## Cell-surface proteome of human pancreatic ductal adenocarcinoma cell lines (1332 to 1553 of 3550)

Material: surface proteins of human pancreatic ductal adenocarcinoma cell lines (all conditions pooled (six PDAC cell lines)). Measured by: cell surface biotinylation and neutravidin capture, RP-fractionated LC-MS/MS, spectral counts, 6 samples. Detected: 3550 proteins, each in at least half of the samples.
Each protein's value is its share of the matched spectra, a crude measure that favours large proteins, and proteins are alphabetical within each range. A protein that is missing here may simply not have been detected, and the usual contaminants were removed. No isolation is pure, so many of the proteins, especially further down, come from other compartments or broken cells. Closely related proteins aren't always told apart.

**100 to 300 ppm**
gene name	protein	annotated in
ABRACL	Costars family protein ABRACL	
AK4	Adenylate kinase 4, mitochondrial	mitochondrion
APOL2	Apolipoprotein L2	cytoplasm
ARPC4	Actin-related protein 2/3 complex subunit 4	cytoplasm and cytoskeleton
ATP6V1G1	V-type proton ATPase subunit G 1	apical cell membrane
BID	BH3-interacting domain death agonist	cytoplasm and mitochondrion
C2orf49	Ashwin	nucleus
CHID1	Chitinase domain-containing protein 1	secreted and lysosome
CIAO2B	Cytosolic iron-sulfur assembly component 2B	nucleus and cytoplasm
CISD1	CDGSH iron-sulfur domain-containing protein 1	mitochondrion
CLIP1	CAP-Gly domain-containing linker protein 1	cytoplasm and cytoskeleton
COLGALT1	Procollagen galactosyltransferase 1	endoplasmic reticulum
CPT2	Carnitine O-palmitoyltransferase 2, mitochondrial	mitochondrion
EIF3D	Eukaryotic translation initiation factor 3 subunit D	cytoplasm
EIF4G2	Eukaryotic translation initiation factor 4 gamma 2	
FLOT2	Flotillin-2	cell membrane and membrane
GALE	UDP-glucose 4-epimerase	
GDA	Guanine deaminase	
GNPAT	Dihydroxyacetone phosphate acyltransferase	peroxisome
KIRREL1	Kin of IRRE-like protein 1	cell membrane
MYO1E	Unconventional myosin-Ie	cytoplasm and cytoskeleton
NCAPD2	Condensin complex subunit 1	nucleus and cytoplasm
NCBP1	Nuclear cap-binding protein subunit 1	nucleus and cytoplasm
NDUFB4	NADH dehydrogenase [ubiquinone] 1 beta subcomplex subunit 4	mitochondrion
NIT2	Omega-amidase NIT2	cytoplasm
NOMO3	BOS complex subunit NOMO3	endoplasmic reticulum
NUDT9	ADP-ribose pyrophosphatase, mitochondrial	mitochondrion
NUP98	Nuclear pore complex protein Nup98-Nup96	nucleus and nuclear pore complex
PPP5C	Serine/threonine-protein phosphatase 5	nucleus and cytoplasm
PSMA7	Proteasome subunit alpha type-7	cytoplasm and nucleus
PSMB4	Proteasome subunit beta type-4	cytoplasm and nucleus
PSMC1	26S proteasome regulatory subunit 4	cytoplasm and nucleus
PSMD4	26S proteasome non-ATPase regulatory subunit 4	
PTRH1	Peptidyl-tRNA hydrolase	
PYM1	Partner of Y14 and mago	cytoplasm and nucleus
RAD50	DNA repair protein RAD50	nucleus and chromosome
RPS23	Small ribosomal subunit protein uS12	cytoplasm and cytosol
RPS27L	Ribosomal protein eS27-like	
SART3	Spliceosome associated factor 3, U4/U6 recycling protein	nucleus and nucleoplasm
SIGIRR	Single Ig IL-1-related receptor	membrane
SNAP29	Synaptosomal-associated protein 29	cytoplasm and Golgi
STT3A	Dolichyl-diphosphooligosaccharide--protein glycosyltransferase subunit STT3A	endoplasmic reticulum
TAP2	Isoform of Q03519, Antigen peptide transporter 2	
TCEA1	Transcription elongation factor A protein 1	nucleus
TM9SF3	Transmembrane 9 superfamily member 3	membrane
TOMM34	Mitochondrial import receptor subunit TOM34	cytoplasm and mitochondrion
UQCRFS1	Cytochrome b-c1 complex subunit Rieske, mitochondrial	mitochondrion
ZC3H11A	Zinc finger CCCH domain-containing protein 11A	nucleus
ZC3HAV1	Zinc finger CCCH-type antiviral protein 1	cytoplasm and nucleus

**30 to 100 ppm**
gene	protein	annotated in
AAR2	Protein AAR2 homolog	
ABCD3	ATP-binding cassette sub-family D member 3	peroxisome
ACOX3	Peroxisomal acyl-coenzyme A oxidase 3	peroxisome
ADA	Adenosine deaminase	cell membrane and cell junction
ADGRG6	Adhesion G-protein coupled receptor G6	cell membrane
AGFG1	Arf-GAP domain and FG repeat-containing protein 1	nucleus and cytoplasmic vesicle
AGK	Acylglycerol kinase, mitochondrial	mitochondrion
AGPS	Alkyldihydroxyacetonephosphate synthase, peroxisomal	peroxisome
ANP32E	Acidic leucine-rich nuclear phosphoprotein 32 family member E	cytoplasm and nucleus
ARMT1	Damage-control phosphatase ARMT1	
ARRB1	Beta-arrestin-1	cytoplasm and nucleus
ATP6AP2	Renin receptor	endoplasmic reticulum and lysosome
ATXN2	Ataxin-2	cytoplasm
BAG6	Large proline-rich protein BAG6	cytoplasm and cytosol
BAX	Apoptosis regulator BAX	mitochondrion and cytoplasm
BCL2L13	Bcl-2-like protein 13	mitochondrion and nucleus
BPNT1	3'(2'),5'-bisphosphate nucleotidase 1	
CCN1	CCN family member 1	secreted
CDC42EP1	Cdc42 effector protein 1	endomembrane system and cytoplasm
CHCHD6	MICOS complex subunit MIC25	mitochondrion
CIRBP	Cold-inducible RNA-binding protein	nucleus and nucleoplasm
CLPTM1L	Lipid scramblase CLPTM1L	endoplasmic reticulum
CNPY2	Protein canopy homolog 2	endoplasmic reticulum
COL6A1	Collagen alpha-1(VI) chain	secreted and extracellular space
COX4I1	Cytochrome c oxidase subunit 4 isoform 1, mitochondrial	mitochondrion
COX6B1	Cytochrome c oxidase subunit 6B1	mitochondrion
CXCL16	C-X-C motif chemokine 16	cell membrane and secreted
DARS2	Aspartate--tRNA ligase, mitochondrial	mitochondrion
DCPS	m7GpppX diphosphatase	cytoplasm and nucleus
DCXR	L-xylulose reductase	membrane
DENR	Density-regulated protein	cytoplasm
DLG1	Disks large homolog 1	cell membrane and basolateral cell membrane
DLST	Dihydrolipoyllysine-residue succinyltransferase component of 2-oxoglutarate dehydrogenase complex, mitochondrial	mitochondrion and nucleus
DNPEP	Aspartyl aminopeptidase	cytoplasm
DTYMK	Thymidylate kinase	
DYNC1LI1	Cytoplasmic dynein 1 light intermediate chain 1	cytoplasm and chromosome
ECPAS	Proteasome adapter and scaffold protein ECM29	endoplasmic reticulum and endosome
EEF1E1	Eukaryotic translation elongation factor 1 epsilon-1	cytoplasm and cytosol
EGLN1	Egl nine homolog 1	cytoplasm and nucleus
EIF3K	Eukaryotic translation initiation factor 3 subunit K	nucleus and cytoplasm
ELOVL5	Very long chain fatty acid elongase 5	endoplasmic reticulum and cell projection
EMC1	ER membrane protein complex subunit 1	endoplasmic reticulum
EN1	Homeobox protein engrailed-1	nucleus
ERBB3	Receptor tyrosine-protein kinase erbB-3	cell membrane and secreted
ERH	Enhancer of rudimentary homolog	nucleus
ERLEC1	Endoplasmic reticulum lectin 1	endoplasmic reticulum
FADS2	Acyl-CoA 6-desaturase	endoplasmic reticulum
FCGRT	IgG receptor FcRn large subunit p51	cell membrane and endosome membrane
FLII	Protein flightless-1 homolog	nucleus and cytoplasm
GALNT2	Polypeptide N-acetylgalactosaminyltransferase 2	Golgi and secreted
GFUS	GDP-L-fucose synthase	
GGT1	Glutathione hydrolase 1 proenzyme	cell membrane
GLS	Glutaminase kidney isoform, mitochondrial	mitochondrion and cytoplasm
GMDS	GDP-mannose 4,6 dehydratase	
GNAI2	Guanine nucleotide-binding protein G(i) subunit alpha-2	cytoplasm and cytoskeleton
GNAS	Guanine nucleotide-binding protein G(s) subunit alpha isoforms short	cell membrane
GNE	Bifunctional UDP-N-acetylglucosamine 2-epimerase/N-acetylmannosamine kinase	cytoplasm and cytosol
GRHPR	Glyoxylate reductase/hydroxypyruvate reductase	
GSS	Glutathione synthetase	
HIBCH	3-hydroxyisobutyryl-CoA hydrolase, mitochondrial	mitochondrion
HINT2	Adenosine 5'-monophosphoramidase HINT2	mitochondrion
HLA-G	HLA class I histocompatibility antigen, alpha chain G	cell membrane and endoplasmic reticulum
IDH3B	Isocitrate dehydrogenase [NAD] subunit beta, mitochondrial	mitochondrion
IGF2R	Cation-independent mannose-6-phosphate receptor	Golgi and endosome membrane
IGFBP3	Insulin-like growth factor-binding protein 3	secreted and nucleus
ILVBL	2-hydroxyacyl-CoA lyase 2	endoplasmic reticulum
IPO4	Importin-4	cytoplasm and nucleus
ITPA	Inosine triphosphate pyrophosphatase	cytoplasm
KPNA1	Importin subunit alpha-5	cytoplasm and nucleus
LAMP2	Lysosome-associated membrane glycoprotein 2	lysosome and endosome membrane
LAMTOR5	Ragulator complex protein LAMTOR5	lysosome and cytoplasm
LCLAT1	Lysocardiolipin acyltransferase 1	endoplasmic reticulum
LEMD2	LEM domain-containing protein 2	nucleus and cytoplasm
LPCAT2	Lysophosphatidylcholine acyltransferase 2	endoplasmic reticulum and Golgi
LYAR	Cell growth-regulating nucleolar protein	nucleus and nucleolus
LYZ	Lysozyme C	secreted
MAT2B	Methionine adenosyltransferase 2 subunit beta	
MAVS	Mitochondrial antiviral-signaling protein	mitochondrion and peroxisome
MBNL2	Muscleblind-like protein 2	nucleus and cytoplasm
MCU	Calcium uniporter protein, mitochondrial	mitochondrion
ME1	NADP-dependent malic enzyme	cytoplasm
MRPL13	Large ribosomal subunit protein uL13m	mitochondrion
MRPL22	Large ribosomal subunit protein uL22m	mitochondrion
MRPL53	Large ribosomal subunit protein mL53	mitochondrion
MRPL9	Large ribosomal subunit protein bL9m	mitochondrion
MRPS18B	Small ribosomal subunit protein mS40	mitochondrion
MTA2	Metastasis-associated protein MTA2	nucleus
MTX1	Metaxin-1	membrane and mitochondrion
MYBBP1A	Myb-binding protein 1A	cytoplasm and nucleus
NCKAP1	Nck-associated protein 1	cell membrane and cell projection
NDUFA10	NADH dehydrogenase [ubiquinone] 1 alpha subcomplex subunit 10, mitochondrial	mitochondrion
NDUFA6	NADH dehydrogenase [ubiquinone] 1 alpha subcomplex subunit 6	mitochondrion
NDUFA9	NADH dehydrogenase [ubiquinone] 1 alpha subcomplex subunit 9, mitochondrial	mitochondrion
NDUFAB1	Acyl carrier protein, mitochondrial	mitochondrion
NDUFS3	NADH dehydrogenase [ubiquinone] iron-sulfur protein 3, mitochondrial	mitochondrion
NDUFS5	NADH dehydrogenase [ubiquinone] iron-sulfur protein 5	mitochondrion
NHP2	H/ACA ribonucleoprotein complex subunit 2	nucleus and nucleolus
NOP9	Nucleolar protein 9	
NRCAM	Neuronal cell adhesion molecule	cell membrane and cell projection
NRP1	Neuropilin-1	secreted and mitochondrion
NSF	Vesicle-fusing ATPase	cytoplasm
NT5C3A	Cytosolic 5'-nucleotidase 3A	cytoplasm and endoplasmic reticulum
NT5DC1	5'-nucleotidase domain-containing protein 1	
NTPCR	Cancer-related nucleoside-triphosphatase	
NUDT5	ADP-sugar pyrophosphatase	nucleus
NUP155	Nuclear pore complex protein Nup155	nucleus and nuclear pore complex
OCIAD1	OCIA domain-containing protein 1	endosome
OGFR	Opioid growth factor receptor	cytoplasm and nucleus
PACSIN2	Protein kinase C and casein kinase substrate in neurons protein 2	cytoplasm and cytoskeleton
PEG10	Isoform of Q86TG7, Retrotransposon-derived protein PEG10	
PFN2	Profilin-2	cytoplasm and cytoskeleton
PGM2	Phosphopentomutase	cytoplasm and cytosol
PHPT1	14 kDa phosphohistidine phosphatase	cytoplasm
PKN2	Serine/threonine-protein kinase N2	cytoplasm and nucleus
PKP3	Plakophilin-3	nucleus and cell junction
POLR2E	DNA-directed RNA polymerases I, II, and III subunit RPABC1	nucleus and nucleolus
PPIH	Peptidyl-prolyl cis-trans isomerase H	nucleus and cytoplasm
PPP1CA	Serine/threonine-protein phosphatase PP1-alpha catalytic subunit	cytoplasm and nucleus
PRPF4	U4/U6 small nuclear ribonucleoprotein Prp4	nucleus
PSMB1	Proteasome subunit beta type-1	cytoplasm and nucleus
PSMB8	Proteasome subunit beta type-8	cytoplasm and nucleus
PSPC1	Paraspeckle component 1	nucleus and nucleolus
PTRH2	Peptidyl-tRNA hydrolase 2, mitochondrial	mitochondrion
PYCR3	Pyrroline-5-carboxylate reductase 3	cytoplasm
RBM3	RNA-binding protein 3	nucleus and cytoplasm
RDH11	Retinol dehydrogenase 11	endoplasmic reticulum
REEP3	Receptor expression-enhancing protein 3	endoplasmic reticulum
RNF114	E3 ubiquitin-protein ligase RNF114	cytoplasm and nucleus
ROR1	Inactive tyrosine-protein kinase transmembrane receptor ROR1	membrane and cell projection
RPL28	Large ribosomal subunit protein eL28	cytoplasm
RPL35	Large ribosomal subunit protein uL29	cytoplasm
RPL37A	Large ribosomal subunit protein eL43	cytoplasm
RPL7L1	Ribosomal protein uL30-like	
RPS21	Small ribosomal subunit protein eS21	cytoplasm and cytosol
SACM1L	Phosphatidylinositol-3-phosphatase SAC1	endoplasmic reticulum and Golgi
SAFB2	Scaffold attachment factor B2	cytoplasm and nucleus
SBDS	Ribosome maturation protein SBDS	cytoplasm and nucleus
SCD	Stearoyl-CoA desaturase	endoplasmic reticulum
SDC4	Syndecan-4	membrane and secreted
SEPTIN10	Septin-10	cytoplasm and cytoskeleton
SKP1	S-phase kinase-associated protein 1	
SLC25A4	ADP/ATP translocase 1	mitochondrion and membrane
SLC39A6	Zinc transporter ZIP6	cell membrane and cell projection
SNRPA1	U2 small nuclear ribonucleoprotein A'	nucleus
SNX9	Sorting nexin-9	cytoplasmic vesicle membrane and cell membrane
SPR	Sepiapterin reductase	cytoplasm
STS	Steryl-sulfatase	cytoplasmic vesicle and secretory vesicle
TBCA	Tubulin-specific chaperone A	cytoplasm and cytoskeleton
TBCD	Tubulin-specific chaperone D	cell junction and tight junction
THEM6	Protein THEM6	secreted
TMED5	Transmembrane emp24 domain-containing protein 5	endoplasmic reticulum and Golgi
TMED7	Transmembrane emp24 domain-containing protein 7	endoplasmic reticulum and Golgi
TMEM14C	Transmembrane protein 14C	mitochondrion
TMEM154	Transmembrane protein 154	membrane
TMOD3	Tropomodulin-3	cytoplasm and cytoskeleton
TOP1	DNA topoisomerase 1	nucleus and nucleolus
TP53BP1	TP53-binding protein 1	nucleus and chromosome
TPM1	Tropomyosin alpha-1 chain	cytoplasm and cytoskeleton
TPM2	Tropomyosin beta chain	cytoplasm and cytoskeleton
TPP1	Tripeptidyl-peptidase 1	lysosome and melanosome
TRIOBP	TRIO and F-actin-binding protein	nucleus and cytoplasm
TRPT1	tRNA 2'-phosphotransferase 1	
TSPAN8	Tetraspanin-8	cell membrane
TTC1	Tetratricopeptide repeat protein 1	
TWF2	Twinfilin-2	cytoplasm and cytoskeleton
TXNDC17	Thioredoxin domain-containing protein 17	cytoplasm
UAP1	UDP-N-acetylhexosamine pyrophosphorylase	cytoplasm and cytosol
UBE4A	Ubiquitin conjugation factor E4 A	cytoplasm
XPNPEP1	Xaa-Pro aminopeptidase 1	cytoplasm and cytosol
YARS2	Tyrosine--tRNA ligase, mitochondrial	mitochondrion
ZC3H14	Zinc finger CCCH domain-containing protein 14	nucleus and cytoplasm
ZC3HAV1L	Zinc finger CCCH-type antiviral protein 1-like	
ZNF503	Zinc finger protein 503	nucleus